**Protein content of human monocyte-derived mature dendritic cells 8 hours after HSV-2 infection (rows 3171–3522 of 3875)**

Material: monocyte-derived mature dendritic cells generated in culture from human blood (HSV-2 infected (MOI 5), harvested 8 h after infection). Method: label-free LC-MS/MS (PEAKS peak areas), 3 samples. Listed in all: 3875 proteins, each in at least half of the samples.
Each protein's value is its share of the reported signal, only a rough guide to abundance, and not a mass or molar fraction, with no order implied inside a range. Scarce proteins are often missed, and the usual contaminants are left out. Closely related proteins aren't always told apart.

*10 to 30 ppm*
Gene	Protein id	Description	Organism
AARS2	Q5JTZ9	Alanine--tRNA ligase, mitochondrial	Homo sapiens
ACYP1	G3V2U7	Acylphosphatase	Homo sapiens
BORCS7-ASMT	A0A0B4J1R7	BORCS7-ASMT readthrough (NMD candidate)	Homo sapiens
BRAP	Q7Z569	BRCA1-associated protein	Homo sapiens
CLCN5	P51795	H(+)/Cl(-) exchange transporter 5	Homo sapiens
CPSF4	C9JEV9	Cleavage and polyadenylation-specificity factor subunit 4	Homo sapiens
EIPR1	Q53HC9	EARP and GARP complex-interacting protein 1	Homo sapiens
EXOC5	A0A0A0MSI8	Exocyst complex component 5	Homo sapiens
IRF9	Q00978	Interferon regulatory factor 9	Homo sapiens
IWS1	Q96ST2	Protein IWS1 homolog	Homo sapiens
LRRC57	H3BSW0	Leucine-rich repeat-containing protein 57	Homo sapiens
NELFA	A0A0C4DFX9	Negative elongation factor A	Homo sapiens
NOP2	P46087	28S rRNA (cytosine(4447)-C(5))-methyltransferase	Homo sapiens
PARVB	Q9HBI1	Beta-parvin	Homo sapiens
PDP1	Q9P0J1	[Pyruvate dehydrogenase [acetyl-transferring]]-phosphatase 1, mitochondrial	Homo sapiens
PPT1	P50897	Palmitoyl-protein thioesterase 1	Homo sapiens
PRKDC	P78527	DNA-dependent protein kinase catalytic subunit	Homo sapiens
RAB20	Q9NX57	Ras-related protein Rab-20	Homo sapiens
RAB29	O14966	Ras-related protein Rab-7L1	Homo sapiens
RAF1	P04049	RAF proto-oncogene serine/threonine-protein kinase	Homo sapiens
RNF20	Q5VTR2	E3 ubiquitin-protein ligase BRE1A	Homo sapiens
SH3PXD2A	Q5TCZ1	SH3 and PX domain-containing protein 2A	Homo sapiens
SIRT2	Q8IXJ6	NAD-dependent protein deacetylase sirtuin-2	Homo sapiens
SLC1A5	Q15758	Neutral amino acid transporter B(0)	Homo sapiens
SPRYD4	Q8WW59	SPRY domain-containing protein 4	Homo sapiens
SRPK2	P78362	SRSF protein kinase 2	Homo sapiens
STAG2	Q8N3U4	Cohesin subunit SA-2	Homo sapiens
STING1	Q86WV6	Stimulator of interferon genes protein	Homo sapiens
STX16	O14662	Syntaxin-16	Homo sapiens
TANGO2	C9J695	Transport and Golgi organization protein 2 homolog	Homo sapiens
TLE1	Q04724	Transducin-like enhancer protein 1	Homo sapiens
TOR4A	Q9NXH8	Torsin-4A	Homo sapiens
UL51	P10235	Tegument protein UL51	Human herpesvirus 1
UL8	P10192	DNA helicase/primase complex-associated protein	Human herpesvirus 1
UMAD1	C9J7I0	UBAP1-MVB12-associated (UMA)-domain containing protein 1	Homo sapiens
WASH6P	Q9NQA3	WAS protein family homolog 6	Homo sapiens

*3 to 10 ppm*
Gene	Accession	Name	Matched species
AAR2	A2A2Q9	Protein AAR2 homolog	Homo sapiens
ABI3	Q9P2A4	ABI gene family member 3	Homo sapiens
ACOT8	H7C5A7	Acyl-coenzyme A thioesterase 8	Homo sapiens
ACSS1	Q9NUB1	Acetyl-coenzyme A synthetase 2-like, mitochondrial	Homo sapiens
ADCY7	P51828	Adenylate cyclase type 7	Homo sapiens
AGO1	Q9UL18	Protein argonaute-1	Homo sapiens
AGO2	Q9UKV8	Protein argonaute-2	Homo sapiens
ALDH7A1	A0A1B0GUA1	Alpha-aminoadipic semialdehyde dehydrogenase	Homo sapiens
ANKMY2	Q8IV38	Ankyrin repeat and MYND domain-containing protein 2	Homo sapiens
ANO10	Q9NW15	Anoctamin-10	Homo sapiens
AP5S1	Q9NUS5	AP-5 complex subunit sigma-1	Homo sapiens
APOD	P05090	Apolipoprotein D	Homo sapiens
APOOL	A0A087WUX8	MICOS complex subunit	Homo sapiens
ARAP2	Q8WZ64	Arf-GAP with Rho-GAP domain, ANK repeat and PH domain-containing protein 2	Homo sapiens
ARFRP1	Q13795	ADP-ribosylation factor-related protein 1	Homo sapiens
ARHGAP26	Q9UNA1	Rho GTPase-activating protein 26	Homo sapiens
ARMC6	Q6NXE6	Armadillo repeat-containing protein 6	Homo sapiens
ASAP2	O43150	Arf-GAP with SH3 domain, ANK repeat and PH domain-containing protein 2	Homo sapiens
ASRGL1	Q7L266	Isoaspartyl peptidase/L-asparaginase	Homo sapiens
ATG101	Q9BSB4	Autophagy-related protein 101	Homo sapiens
ATG9A	Q7Z3C6	Autophagy-related protein 9A	Homo sapiens
ATL1	Q8WXF7	Atlastin-1	Homo sapiens
ATL2	Q8NHH9	Atlastin-2	Homo sapiens
ATP11B	Q9Y2G3	Phospholipid-transporting ATPase IF	Homo sapiens
ATP9B	O43861	Probable phospholipid-transporting ATPase IIB	Homo sapiens
ATXN10	Q9UBB4	Ataxin-10	Homo sapiens
B3GLCT	Q6Y288	Beta-1,3-glucosyltransferase	Homo sapiens
BCKDHA	P12694	2-oxoisovalerate dehydrogenase subunit alpha, mitochondrial	Homo sapiens
BIRC3	Q13489	Baculoviral IAP repeat-containing protein 3	Homo sapiens
BPNT2	Q9NX62	Golgi-resident adenosine 3',5'-bisphosphate 3'-phosphatase	Homo sapiens
BRD4	O60885	Bromodomain-containing protein 4	Homo sapiens
C2CD2L	O14523	Phospholipid transfer protein C2CD2L	Homo sapiens
CASP6	P55212	Caspase-6	Homo sapiens
CBFB	Q13951	Core-binding factor subunit beta	Homo sapiens
CCDC43	Q96MW1	Coiled-coil domain-containing protein 43	Homo sapiens
CCDC50	Q8IVM0	Coiled-coil domain-containing protein 50	Homo sapiens
CD207	Q9UJ71	C-type lectin domain family 4 member K	Homo sapiens
CD2BP2	O95400	CD2 antigen cytoplasmic tail-binding protein 2	Homo sapiens
CD74	P04233	HLA class II histocompatibility antigen gamma chain	Homo sapiens
CDC27	P30260	Cell division cycle protein 27 homolog	Homo sapiens
CDC34	P49427	Ubiquitin-conjugating enzyme E2 R1	Homo sapiens
CDC42EP4	Q9H3Q1	Cdc42 effector protein 4	Homo sapiens
CDC73	Q6P1J9	Parafibromin	Homo sapiens
CDIPT	B3KY94	CDP-diacylglycerol--inositol 3-phosphatidyltransferase	Homo sapiens
CDKN1B	P46527	Cyclin-dependent kinase inhibitor 1B	Homo sapiens
CECR1	B4E3Q4	Adenosine deaminase CECR1	Homo sapiens
CFP	E9PAQ1	Properdin	Homo sapiens
CHCHD3	Q9NX63	MICOS complex subunit MIC19	Homo sapiens
CHM	P24386	Rab proteins geranylgeranyltransferase component A 1	Homo sapiens
CLEC16A	Q2KHT3	Protein CLEC16A	Homo sapiens
CLPTM1L	G5E9Z2	Cisplatin resistance related protein CRR9p isoform CRA_c	Homo sapiens
CNOT10	Q9H9A5	CCR4-NOT transcription complex subunit 10	Homo sapiens
CNOT11	Q9UKZ1	CCR4-NOT transcription complex subunit 11	Homo sapiens
CNOT2	F8VV52	CCR4-NOT transcription complex subunit 2	Homo sapiens
COG1	Q8WTW3	Conserved oligomeric Golgi complex subunit 1	Homo sapiens
COG6	Q9Y2V7	Conserved oligomeric Golgi complex subunit 6	Homo sapiens
COG7	P83436	Conserved oligomeric Golgi complex subunit 7	Homo sapiens
COMMD5	Q9GZQ3	COMM domain-containing protein 5	Homo sapiens
CPQ	Q9Y646	Carboxypeptidase Q	Homo sapiens
CPSF2	Q9P2I0	Cleavage and polyadenylation specificity factor subunit 2	Homo sapiens
CREB1	P16220	Cyclic AMP-responsive element-binding protein 1	Homo sapiens
CRTAP	C9JP16	Cartilage-associated protein	Homo sapiens
CSNK1D	P48730	Casein kinase I isoform delta	Homo sapiens
CST7	O76096	Cystatin-F	Homo sapiens
CTDP1	K7EJD2	RNA polymerase II subunit A C-terminal domain phosphatase	Homo sapiens
CTNNBL1	Q8WYA6	Beta-catenin-like protein 1	Homo sapiens
CTR9	Q6PD62	RNA polymerase-associated protein CTR9 homolog	Homo sapiens
CTSA	P10619	Lysosomal protective protein	Homo sapiens
CTTNBP2NL	Q9P2B4	CTTNBP2 N-terminal-like protein	Homo sapiens
CWF19L1	Q69YN2	CWF19-like protein 1	Homo sapiens
DAB2	P98082	Disabled homolog 2	Homo sapiens
DDX21	Q9NR30	Nucleolar RNA helicase 2	Homo sapiens
DDX46	A0A0C4DG89	Probable ATP-dependent RNA helicase DDX46	Homo sapiens
DEF6	Q9H4E7	Differentially expressed in FDCP 6 homolog	Homo sapiens
DENND1A	Q8TEH3	DENN domain-containing protein 1A	Homo sapiens
DENND4A	Q7Z401	C-myc promoter-binding protein	Homo sapiens
DHX36	Q9H2U1	ATP-dependent DNA/RNA helicase DHX36	Homo sapiens
DMXL2	Q8TDJ6	DmX-like protein 2	Homo sapiens
DNAJC10	Q8IXB1	DnaJ homolog subfamily C member 10	Homo sapiens
DNAJC2	Q99543	DnaJ homolog subfamily C member 2	Homo sapiens
DPYD	Q12882	Dihydropyrimidine dehydrogenase [NADP(+)]	Homo sapiens
ECI2	O75521	Enoyl-CoA delta isomerase 2	Homo sapiens
EDC3	Q96F86	Enhancer of mRNA-decapping protein 3	Homo sapiens
EIF2AK2	P19525	Interferon-induced, double-stranded RNA-activated protein kinase	Homo sapiens
EIF4E2	B9A044	Eukaryotic translation initiation factor 4E type 2	Homo sapiens
ELMSAN1	A0A1C7CYX1	ELM2 and SANT domain-containing protein 1	Homo sapiens
EMB	Q6PCB8	Embigin	Homo sapiens
EPDR1	Q9UM22	Mammalian ependymin-related protein 1	Homo sapiens
ERBIN	Q96RT1	Erbin	Homo sapiens
ETV3	P41162	ETS translocation variant 3	Homo sapiens
EXOC4	Q96A65	Exocyst complex component 4	Homo sapiens
EXOC6	E7EW84	Exocyst complex component 6	Homo sapiens
EXOC8	Q8IYI6	Exocyst complex component 8	Homo sapiens
EXOSC10	Q01780	Exosome complex component 10	Homo sapiens
FADS2	O95864	Acyl-CoA 6-desaturase	Homo sapiens
FBXO30	Q8TB52	F-box only protein 30	Homo sapiens
FCGRT	P55899	IgG receptor FcRn large subunit p51	Homo sapiens
FCHO2	Q0JRZ9	F-BAR domain only protein 2	Homo sapiens
FIG4	Q92562	Polyphosphoinositide phosphatase	Homo sapiens
FMR1	G3V0J0	Fragile X mental retardation 1 isoform CRA_e	Homo sapiens
FNTB	P49356	Protein farnesyltransferase subunit beta	Homo sapiens
FOXO3	O43524	Forkhead box protein O3	Homo sapiens
FRMD8	Q9BZ67	FERM domain-containing protein 8	Homo sapiens
GALNT1	Q10472	Polypeptide N-acetylgalactosaminyltransferase 1	Homo sapiens
GATAD2B	A0A0U1RRM1	Transcriptional repressor p66-beta	Homo sapiens
GCC1	Q96CN9	GRIP and coiled-coil domain-containing protein 1	Homo sapiens
GPCPD1	Q9NPB8	Glycerophosphocholine phosphodiesterase GPCPD1	Homo sapiens
GTF2B	Q00403	Transcription initiation factor IIB	Homo sapiens
GTF2E1	P29083	General transcription factor IIE subunit 1	Homo sapiens
GTF2E2	P29084	Transcription initiation factor IIE subunit beta	Homo sapiens
GTF3C5	Q9Y5Q8	General transcription factor 3C polypeptide 5	Homo sapiens
H1-2	P16403	Histone H1.2	Homo sapiens
HAVCR2	Q8TDQ0	Hepatitis A virus cellular receptor 2	Homo sapiens
hCG_1984214	I3L0E3	HCG1984214 isoform CRA_a	Homo sapiens
HDAC6	Q9UBN7	Protein deacetylase HDAC6	Homo sapiens
ICOSLG	K4DIA0	ICOS ligand	Homo sapiens
IFIH1	Q9BYX4	Interferon-induced helicase C domain-containing protein 1	Homo sapiens
IFIT5	Q13325	Interferon-induced protein with tetratricopeptide repeats 5	Homo sapiens
IKZF1	Q13422	DNA-binding protein Ikaros	Homo sapiens
IL18	Q14116	Interleukin-18	Homo sapiens
IMPACT	Q9P2X3	Protein IMPACT	Homo sapiens
INPP5B	P32019	Type II inositol 1,4,5-trisphosphate 5-phosphatase	Homo sapiens
IRAK4	Q9NWZ3	Interleukin-1 receptor-associated kinase 4	Homo sapiens
ITCH	Q96J02	E3 ubiquitin-protein ligase Itchy homolog	Homo sapiens
KCMF1	Q9P0J7	E3 ubiquitin-protein ligase KCMF1	Homo sapiens
KIAA2013	Q8IYS2	Uncharacterized protein KIAA2013	Homo sapiens
KIF1B	A0A087WWA3	Kinesin-like protein KIF1B	Homo sapiens
KLC2	Q9H0B6	Kinesin light chain 2	Homo sapiens
KLC4	Q9NSK0	Kinesin light chain 4	Homo sapiens
LARP4B	Q92615	La-related protein 4B	Homo sapiens
LARS2	E9PHM2	Probable leucine--tRNA ligase mitochondrial	Homo sapiens
LEMD3	Q9Y2U8	Inner nuclear membrane protein Man1	Homo sapiens
LIMCH1	Q9UPQ0	LIM and calponin homology domains-containing protein 1	Homo sapiens
LIMD1	C9JRJ5	LIM domain-containing protein 1	Homo sapiens
LIMD2	Q9BT23	LIM domain-containing protein 2	Homo sapiens
LRMP	A0A1B0GU45	Lymphoid-restricted membrane protein	Homo sapiens
LRRC40	Q9H9A6	Leucine-rich repeat-containing protein 40	Homo sapiens
LRRC8C	Q8TDW0	Volume-regulated anion channel subunit LRRC8C	Homo sapiens
LYRM7	D6R994	Complex III assembly factor LYRM7	Homo sapiens
MACF1	H3BQK9	Microtubule-actin cross-linking factor 1 isoforms 1/2/3/5	Homo sapiens
MAN1B1	Q9UKM7	Endoplasmic reticulum mannosyl-oligosaccharide 1,2-alpha-mannosidase	Homo sapiens
MAP2K3	P46734	Dual specificity mitogen-activated protein kinase kinase 3	Homo sapiens
MARK3	P27448	MAP/microtubule affinity-regulating kinase 3	Homo sapiens
MBP	J3KS94	Myelin basic protein	Homo sapiens
MCM5	B1AHB1	DNA helicase	Homo sapiens
MED15	Q96RN5	Mediator of RNA polymerase II transcription subunit 15	Homo sapiens
METTL3	Q86U44	N(6)-adenosine-methyltransferase catalytic subunit METTL3	Homo sapiens
MIB1	Q86YT6	E3 ubiquitin-protein ligase MIB1	Homo sapiens
MKRN1	Q9UHC7	E3 ubiquitin-protein ligase makorin-1	Homo sapiens
MLST8	A0A0A0MR05	Target of rapamycin complex subunit LST8	Homo sapiens
MON1B	Q7L1V2	Vacuolar fusion protein MON1 homolog B	Homo sapiens
MOV10	Q5JR04	Mov10 Moloney leukemia virus 10 homolog (Mouse) isoform CRA_a	Homo sapiens
MRPL1	Q9BYD6	Large ribosomal subunit protein uL1m	Homo sapiens
MRPL13	Q9BYD1	Large ribosomal subunit protein uL13m	Homo sapiens
MRPL3	E9PF06	39S ribosomal protein L3 mitochondrial	Homo sapiens
MRPL9	Q9BYD2	Large ribosomal subunit protein bL9m	Homo sapiens
MRPS27	Q92552	Small ribosomal subunit protein mS27	Homo sapiens
MRTO4	Q9UKD2	mRNA turnover protein 4 homolog	Homo sapiens
MTOR	P42345	Serine/threonine-protein kinase mTOR	Homo sapiens
MYH11	P35749	Myosin-11	Homo sapiens
MZT2B	H7BZ50	Mitotic-spindle organizing protein 2B	Homo sapiens
NAA25	Q14CX7	N-alpha-acetyltransferase 25, NatB auxiliary subunit	Homo sapiens
NCBP3	Q53F19	Nuclear cap-binding protein subunit 3	Homo sapiens
NDUFA11	Q86Y39	NADH dehydrogenase [ubiquinone] 1 alpha subcomplex subunit 11	Homo sapiens
NEDD8-MDP1	E9PL57	NEDD8-MDP1 readthrough	Homo sapiens
NELFE	P18615	Negative elongation factor E	Homo sapiens
NMD3	Q96D46	60S ribosomal export protein NMD3	Homo sapiens
NOTCH2	Q04721	Neurogenic locus notch homolog protein 2	Homo sapiens
NPC1	O15118	NPC intracellular cholesterol transporter 1	Homo sapiens
NQO2	Q5TD07	Ribosyldihydronicotinamide dehydrogenase [quinone]	Homo sapiens
NRBF2	Q96F24	Nuclear receptor-binding factor 2	Homo sapiens
NTMT1	Q9BV86	N-terminal Xaa-Pro-Lys N-methyltransferase 1	Homo sapiens
NUP205	Q92621	Nuclear pore complex protein Nup205	Homo sapiens
NUP37	Q8NFH4	Nucleoporin Nup37	Homo sapiens
NUP85	Q9BW27	Nuclear pore complex protein Nup85	Homo sapiens
NUP93	Q8N1F7	Nuclear pore complex protein Nup93	Homo sapiens
NXF1	Q9UBU9	Nuclear RNA export factor 1	Homo sapiens
OAS2	P29728	2'-5'-oligoadenylate synthase 2	Homo sapiens
ORM2	P19652	Alpha-1-acid glycoprotein 2	Homo sapiens
OXR1	H0YC07	Oxidation resistance protein 1	Homo sapiens
P3H1	Q32P28	Prolyl 3-hydroxylase 1	Homo sapiens
PANK2	Q9BZ23	Pantothenate kinase 2, mitochondrial	Homo sapiens
PARP9	Q8IXQ6	Protein mono-ADP-ribosyltransferase PARP9	Homo sapiens
PCM1	Q15154	Pericentriolar material 1 protein	Homo sapiens
PCYOX1L	Q8NBM8	Prenylcysteine oxidase 1-like	Homo sapiens
PDLIM2	Q96JY6	PDZ and LIM domain protein 2	Homo sapiens
PFKFB4	C9K0D8	6-phosphofructo-2-kinase/fructose-2 6-bisphosphatase 4	Homo sapiens
PHKA2	P46019	Phosphorylase b kinase regulatory subunit alpha, liver isoform	Homo sapiens
PHKB	Q93100	Phosphorylase b kinase regulatory subunit beta	Homo sapiens
PI4KA	P42356	Phosphatidylinositol 4-kinase alpha	Homo sapiens
PIK3AP1	Q6ZUJ8	Phosphoinositide 3-kinase adapter protein 1	Homo sapiens
PIP4K2B	P78356	Phosphatidylinositol 5-phosphate 4-kinase type-2 beta	Homo sapiens
PIP4P1	Q86T03	Type 1 phosphatidylinositol 4,5-bisphosphate 4-phosphatase	Homo sapiens
PIP5K1C	O60331	Phosphatidylinositol 4-phosphate 5-kinase type-1 gamma	Homo sapiens
PKD2	Q13563	Polycystin-2	Homo sapiens
PLD2	O14939	Phospholipase D2	Homo sapiens
PLEKHA2	Q9HB19	Pleckstrin homology domain-containing family A member 2	Homo sapiens
PLXNC1	O60486	Plexin-C1	Homo sapiens
PLXND1	Q9Y4D7	Plexin-D1	Homo sapiens
PML	P29590	Protein PML	Homo sapiens
PMVK	Q15126	Phosphomevalonate kinase	Homo sapiens
PNKP	M0R3C8	Bifunctional polynucleotide phosphatase/kinase	Homo sapiens
POGLUT3	Q7Z4H8	Protein O-glucosyltransferase 3	Homo sapiens
POLDIP2	Q9Y2S7	Polymerase delta-interacting protein 2	Homo sapiens
PPCDC	H3BSE3	Phosphopantothenoylcysteine decarboxylase	Homo sapiens
PPFIBP1	Q86W92	Liprin-beta-1	Homo sapiens
PPP1R10	Q96QC0	Serine/threonine-protein phosphatase 1 regulatory subunit 10	Homo sapiens
PPTC7	Q8NI37	Protein phosphatase PTC7 homolog	Homo sapiens
PRCC	Q92733	Proline-rich protein PRCC	Homo sapiens
PRPF38B	Q5VTL8	Pre-mRNA-splicing factor 38B	Homo sapiens
PTBP1	A0A0U1RRM4	Polypyrimidine tract-binding protein 1	Homo sapiens
PTGR2	Q8N8N7	Prostaglandin reductase 2	Homo sapiens
PTMA	P06454	Prothymosin alpha	Homo sapiens
RAB22A	Q9UL26	Ras-related protein Rab-22A	Homo sapiens
RAB23	Q9ULC3	Ras-related protein Rab-23	Homo sapiens
RASAL1	O95294	RasGAP-activating-like protein 1	Homo sapiens
RASAL2	Q9UJF2	Ras GTPase-activating protein nGAP	Homo sapiens
RCOR1	Q9UKL0	REST corepressor 1	Homo sapiens
RDH14	Q9HBH5	Retinol dehydrogenase 14	Homo sapiens
REPS1	Q96D71	RalBP1-associated Eps domain-containing protein 1	Homo sapiens
RGS14	O43566	Regulator of G-protein signaling 14	Homo sapiens
RGS19	P49795	Regulator of G-protein signaling 19	Homo sapiens
RHBDF2	Q6PJF5	Inactive rhomboid protein 2	Homo sapiens
RILP	Q96NA2	Rab-interacting lysosomal protein	Homo sapiens
RMDN2	Q96LZ7	Regulator of microtubule dynamics protein 2	Homo sapiens
RNF170	Q96K19	E3 ubiquitin-protein ligase RNF170	Homo sapiens
RNF40	O75150	E3 ubiquitin-protein ligase BRE1B	Homo sapiens
RSF1	Q96T23	Remodeling and spacing factor 1	Homo sapiens
RTF1	Q92541	RNA polymerase-associated protein RTF1 homolog	Homo sapiens
RUNX3	Q13761	Runt-related transcription factor 3	Homo sapiens
SBF1	O95248	Myotubularin-related protein 5	Homo sapiens
SCAF11	Q99590	Protein SCAF11	Homo sapiens
SCLY	A0A0A0MQU4	Selenocysteine lyase	Homo sapiens
SCRIB	Q14160	Protein scribble homolog	Homo sapiens
SELENOS	A0A182DWI4	Selenoprotein S	Homo sapiens
SESN3	P58005	Sestrin-3	Homo sapiens
SHMT1	P34896	Serine hydroxymethyltransferase, cytosolic	Homo sapiens
SIPA1	Q96FS4	Signal-induced proliferation-associated protein 1	Homo sapiens
SLC25A19	Q9HC21	Mitochondrial thiamine pyrophosphate carrier	Homo sapiens
SLC38A10	Q9HBR0	Solute carrier family 38 member 10	Homo sapiens
SLC4A1AP	Q9BWU0	Kanadaptin	Homo sapiens
SLC4A2	P04920	Anion exchange protein 2	Homo sapiens
SLC7A5	Q01650	Large neutral amino acids transporter small subunit 1	Homo sapiens
SMARCA2	P51531	SWI/SNF-related matrix-associated actin-dependent regulator of chromatin subfamily A member 2	Homo sapiens
SMARCA4	P51532	SWI/SNF-related matrix-associated actin-dependent regulator of chromatin subfamily A member 4	Homo sapiens
SMCHD1	A6NHR9	Structural maintenance of chromosomes flexible hinge domain-containing protein 1	Homo sapiens
SNTB1	Q13884	Beta-1-syntrophin	Homo sapiens
SNX15	Q9NRS6	Sorting nexin-15	Homo sapiens
SNX29	Q8TEQ0	Sorting nexin-29	Homo sapiens
SPAG7	O75391	Sperm-associated antigen 7	Homo sapiens
SPEN	Q96T58	Msx2-interacting protein	Homo sapiens
SPRED2	Q7Z698	Sprouty-related, EVH1 domain-containing protein 2	Homo sapiens
SQLE	E7EVQ6	Squalene monooxygenase	Homo sapiens
SRPK1	Q96SB4	SRSF protein kinase 1	Homo sapiens
SRR	Q9GZT4	Serine racemase	Homo sapiens
STAG1	Q8WVM7	Cohesin subunit SA-1	Homo sapiens
STAT2	P52630	Signal transducer and activator of transcription 2	Homo sapiens
STK38L	Q9Y2H1	Serine/threonine-protein kinase 38-like	Homo sapiens
STRIP1	Q5VSL9	Striatin-interacting protein 1	Homo sapiens
STRN4	F5GYK2	Striatin-4	Homo sapiens
STX3	A0A0J9YW33	Syntaxin-3	Homo sapiens
STXBP1	A0A1B0GTP9	Syntaxin-binding protein 1	Homo sapiens
SYVN1	Q86TM6	E3 ubiquitin-protein ligase synoviolin	Homo sapiens
TAB2	A0A1B0GV57	TGF-beta-activated kinase 1 and MAP3K7-binding protein 2	Homo sapiens
TAOK1	Q7L7X3	Serine/threonine-protein kinase TAO1	Homo sapiens
TARS2	Q9BW92	Threonine--tRNA ligase, mitochondrial	Homo sapiens
TCF25	Q9BQ70	Ribosome quality control complex subunit TCF25	Homo sapiens
THBS1	P07996	Thrombospondin-1	Homo sapiens
THOC2	A0A0C4DG98	THO complex subunit 2	Homo sapiens
THOC7	Q6I9Y2	THO complex subunit 7	Homo sapiens
TLE3	H0YNT2	Transducin-like enhancer protein 3	Homo sapiens
TNFAIP3	P21580	Tumor necrosis factor alpha-induced protein 3	Homo sapiens
TNFAIP8L2	Q6P589	Tumor necrosis factor alpha-induced protein 8-like protein 2	Homo sapiens
TNFRSF4	P43489	Tumor necrosis factor receptor superfamily member 4	Homo sapiens
TRAF3IP3	Q9Y228	TRAF3-interacting JNK-activating modulator	Homo sapiens
TRAPPC13	A5PLN9	Trafficking protein particle complex subunit 13	Homo sapiens
TRAPPC5	Q8IUR0	Trafficking protein particle complex subunit 5	Homo sapiens
TRAPPC8	Q9Y2L5	Trafficking protein particle complex subunit 8	Homo sapiens
TRAPPC9	Q96Q05	Trafficking protein particle complex subunit 9	Homo sapiens
TRIM26	Q12899	Tripartite motif-containing protein 26	Homo sapiens
TRIP11	Q15643	Thyroid receptor-interacting protein 11	Homo sapiens
TRMT61A	Q96FX7	tRNA (adenine(58)-N(1))-methyltransferase catalytic subunit TRMT61A	Homo sapiens
TRNT1	Q96Q11	CCA tRNA nucleotidyltransferase 1, mitochondrial	Homo sapiens
TSPAN14	A6NEP9	Tetraspanin	Homo sapiens
TUBGCP3	Q96CW5	Gamma-tubulin complex component 3	Homo sapiens
TXNL4A	P83876	Thioredoxin-like protein 4A	Homo sapiens
UBE2J1	Q9Y385	Ubiquitin-conjugating enzyme E2 J1	Homo sapiens
UBR2	Q8IWV8	E3 ubiquitin-protein ligase UBR2	Homo sapiens
UL32	P10216	Packaging protein UL32	Human herpesvirus 1
UPF3B	Q9BZI7	Regulator of nonsense transcripts 3B	Homo sapiens
USP11	P51784	Ubiquitin carboxyl-terminal hydrolase 11	Homo sapiens
USP19	O94966	Ubiquitin carboxyl-terminal hydrolase 19	Homo sapiens
VAT1L	Q9HCJ6	Synaptic vesicle membrane protein VAT-1 homolog-like	Homo sapiens
VPS52	Q8N1B4	Vacuolar protein sorting-associated protein 52 homolog	Homo sapiens
VPS53	Q5VIR6	Vacuolar protein sorting-associated protein 53 homolog	Homo sapiens
VPS8	C9JJN9	Vacuolar protein sorting-associated protein 8 homolog	Homo sapiens
VWA8	A3KMH1	von Willebrand factor A domain-containing protein 8	Homo sapiens
WAPL	Q7Z5K2	Wings apart-like protein homolog	Homo sapiens
WDR33	Q9C0J8	pre-mRNA 3' end processing protein WDR33	Homo sapiens
WDR41	Q9HAD4	WD repeat-containing protein 41	Homo sapiens
WDR6	Q9NNW5	tRNA (34-2'-O)-methyltransferase regulator WDR6	Homo sapiens
WDR91	A4D1P6	WD repeat-containing protein 91	Homo sapiens
WTAP	Q15007	Pre-mRNA-splicing regulator WTAP	Homo sapiens
XPO6	Q96QU8	Exportin-6	Homo sapiens
XRCC4	Q13426	DNA repair protein XRCC4	Homo sapiens
YTHDC2	Q9H6S0	3'-5' RNA helicase YTHDC2	Homo sapiens
ZC3H11A	O75152	Zinc finger CCCH domain-containing protein 11A	Homo sapiens
ZC3H15	Q8WU90	Zinc finger CCCH domain-containing protein 15	Homo sapiens
ZC3H4	Q9UPT8	Zinc finger CCCH domain-containing protein 4	Homo sapiens
ZC3HAV1	C9J6P4	Zinc finger CCCH-type antiviral protein 1	Homo sapiens
ZDHHC13	Q8IUH4	Palmitoyltransferase ZDHHC13	Homo sapiens
ZMIZ1	Q9ULJ6	Zinc finger MIZ domain-containing protein 1	Homo sapiens
ZNF330	Q9Y3S2	Zinc finger protein 330	Homo sapiens
ZNF622	Q969S3	Cytoplasmic 60S subunit biogenesis factor ZNF622	Homo sapiens
ZNRF2	Q8NHG8	E3 ubiquitin-protein ligase ZNRF2	Homo sapiens
ZW10	O43264	Centromere/kinetochore protein zw10 homolog	Homo sapiens